Metabolites in urine from lung cancer patients more than twelve weeks before death (HILIC LC-MS, negative mode)

Random urine samples were taken from adults with advanced lung cancer in hospitals and hospices, and each sample was later dated relative to the patient's death. This page covers patients whose sample was collected more than twelve weeks before they died, profiled by hydrophilic interaction chromatography with negative-mode electrospray.

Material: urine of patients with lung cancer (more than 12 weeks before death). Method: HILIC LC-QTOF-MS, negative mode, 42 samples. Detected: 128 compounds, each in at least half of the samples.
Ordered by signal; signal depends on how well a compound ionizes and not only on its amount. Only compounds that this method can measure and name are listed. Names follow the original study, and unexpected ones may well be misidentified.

| rank | compound | detected in |
| --- | --- | --- |
| 1 | Indoxyl sulfate | 42/42 |
| 2 | Uric acid | 42/42 |
| 3 | Gluconic acid | 42/42 |
| 4 | Citramalic acid | 42/42 |
| 5 | Pyridoxal | 42/42 |
| 6 | Mannitol | 42/42 |
| 7 | Taurine | 42/42 |
| 8 | Pyroglutamic acid | 42/42 |
| 9 | Glucuronic acid | 42/42 |
| 10 | Maleic acid | 42/42 |
| 11 | Sucrose | 42/42 |
| 12 | Creatinine | 42/42 |
| 13 | N-Acetylaspartic acid | 42/42 |
| 14 | Xylitol | 42/42 |
| 15 | 3-Hydroxy-3-methylglutaric acid | 42/42 |
| 16 | 3,4-Dihydroxymandelic acid | 42/42 |
| 17 | Glyceric acid | 42/42 |
| 18 | Malic acid | 42/42 |
| 19 | 3-Hydroxybenzaldehyde | 42/42 |
| 20 | Xanthine | 42/42 |
| 21 | Stachyose | 42/42 |
| 22 | Methylmaleic acid | 42/42 |
| 23 | N-Acetylglutamic acid | 42/42 |
| 24 | Glutamine | 42/42 |
| 25 | Rosmarinic acid | 42/42 |
| 26 | cAMP | 42/42 |
| 27 | Methionine sulfoximine | 42/42 |
| 28 | N-Acetylleucine | 42/42 |
| 29 | N-Acetylasparagine | 42/42 |
| 30 | Glutamic acid | 42/42 |
| 31 | 3-Methyl-2-oxovaleric acid | 42/42 |
| 32 | Quinic acid | 42/42 |
| 33 | Lactose | 42/42 |
| 34 | 4-Methylcatechol | 42/42 |
| 35 | Allantoin | 42/42 |
| 36 | Gulonolactone | 42/42 |
| 37 | Succinic acid | 39/42 |
| 38 | Caffeic acid | 42/42 |
| 39 | Cystine | 42/42 |
| 40 | Threonine | 42/42 |
| 41 | 2-Hydroxybutyric acid | 42/42 |
| 42 | Palatinose | 42/42 |
| 43 | Methylmalonic acid | 40/42 |
| 44 | Glucose | 42/42 |
| 45 | N-Acetylserine | 42/42 |
| 46 | Salicylic acid | 42/42 |
| 47 | Kynurenic acid | 42/42 |
| 48 | Deoxyguanosine | 42/42 |
| 49 | p-Coumaric acid | 42/42 |
| 50 | Asparagine | 42/42 |
| 51 | Mannose | 42/42 |
| 52 | Galactose 1-phosphate | 42/42 |
| 53 | Pantothenic acid | 42/42 |
| 54 | 2-Hydroxyphenylacetic acid | 42/42 |
| 55 | Vanillylmandelic acid | 42/42 |
| 56 | Mannose 6-phosphate | 39/42 |
| 57 | N-Methylglutamic acid | 42/42 |
| 58 | Guanidinosuccinic acid | 42/42 |
| 59 | Homogentisic acid | 42/42 |
| 60 | 5-Hydroxytryptophan | 42/42 |
| 61 | N-Acetylphenylalanine | 42/42 |
| 62 | Xanthosine | 42/42 |
| 63 | Inosine | 41/42 |
| 64 | trans-Aconitic acid | 42/42 |
| 65 | 2-Hydroxypyridine | 42/42 |
| 66 | N-Acetylmannosamine | 42/42 |
| 67 | cGMP | 42/42 |
| 68 | Glycocholic acid | 42/42 |
| 69 | 3,4-Dihydroxyphenylglycol | 42/42 |
| 70 | 3-Hydroxyanthranilic acid | 42/42 |
| 71 | 3-Methylglutaric acid | 42/42 |
| 72 | 2-Oxoadipic acid | 42/42 |
| 73 | Aspartic acid | 42/42 |
| 74 | Isoleucine | 42/42 |
| 75 | N-Acetylalanine | 42/42 |
| 76 | 4-Hydroxyproline | 42/42 |
| 77 | 2-Aminophenol | 42/42 |
| 78 | 4-Hydroxyphenyllactic acid | 42/42 |
| 79 | Cystathionine | 33/42 |
| 80 | Xanthurenic acid | 42/42 |
| 81 | Raffinose | 42/42 |
| 82 | Chenodeoxycholic acid | 40/42 |
| 83 | 2,3-Dihydroxybenzoic acid | 38/42 |
| 84 | Sarcosine | 42/42 |
| 85 | Melibiose | 42/42 |
| 86 | Suberic acid | 42/42 |
| 87 | Nitrotyrosine | 42/42 |
| 88 | Lumichrome | 42/42 |
| 89 | Catechol | 36/42 |
| 90 | Phenylalanine | 21/42 |
| 91 | Hydroxylysine | 42/42 |
| 92 | Urocanic acid | 42/42 |
| 93 | 2-Hydroxy-4-(methylthio)butyric acid | 42/42 |
| 94 | Riboflavin | 42/42 |
| 95 | Homocystine | 42/42 |
| 96 | Shikimic acid | 28/42 |
| 97 | Guanosine | 42/42 |
| 98 | 3-Amino-4-hydroxybenzoic acid | 42/42 |
| 99 | Lumazine | 27/42 |
| 100 | 2-Aminoadipic acid | 42/42 |
| 101 | Cysteic acid | 42/42 |
| 102 | Acetyllysine | 26/42 |
| 103 | 3-Methyloxindole | 42/42 |
| 104 | Pimelic acid | 30/42 |
| 105 | 3-Dehydroshikimic acid | 24/42 |
| 106 | Lysine | 42/42 |
| 107 | CMP | 42/42 |
| 108 | AMP | 42/42 |
| 109 | 1-Methyladenosine | 42/42 |
| 110 | myo-Inositol | 42/42 |
| 111 | Methyl N-(2-methylbutyryl)glycine | 42/42 |
| 112 | Resorcinol monoacetate | 42/42 |
| 113 | 1-Hydroxy-2-naphthoic acid | 40/42 |
| 114 | 10-Hydroxydecanoic acid | 42/42 |
| 115 | N-Acetylglucosamine | 40/42 |
| 116 | 5-Hydroxyindoleacetic acid | 42/42 |
| 117 | Glutathione | 42/42 |
| 118 | Salsolinol | 42/42 |
| 119 | Aminobutyric acid | 42/42 |
| 120 | Phenylpyruvic acid | 42/42 |
| 121 | Cortisone | 42/42 |
| 122 | N6-Isopentenyladenine | 42/42 |
| 123 | UMP | 42/42 |
| 124 | Deoxyadenosine | 42/42 |
| 125 | Glucosamine 6-phosphate | 42/42 |
| 126 | Epinephrine | 42/42 |
| 127 | 12-Hydroxydodecanoic acid | 42/42 |
| 128 | 5,6-Dimethylbenzimidazole | 39/42 |

Indoxyl sulfate, a gut-derived uremic toxin, and uric acid lead the list, as expected for urine read in negative ionisation. Several high entries such as mannitol and gluconic acid likely come largely from diet or medication. Maleic acid may partly reflect maleate salts of drugs commonly used in palliative care.